anon-WO02059370.23 – RE58324p, Drosophila melanogaster [Q9VR30]

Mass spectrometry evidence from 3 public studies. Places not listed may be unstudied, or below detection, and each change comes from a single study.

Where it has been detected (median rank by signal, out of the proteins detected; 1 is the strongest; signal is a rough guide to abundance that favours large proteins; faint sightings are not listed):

* head  no. 2300 of 5800 (2 studies, 2100 to 2500)

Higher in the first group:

* salm knockdown vs wild type, in indirect flight muscles of adult Drosophila melanogaster: 1.9-fold (n=2)

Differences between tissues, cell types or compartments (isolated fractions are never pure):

* jump muscle vs flight muscle, in Drosophila melanogaster: 1.9-fold higher (n=2)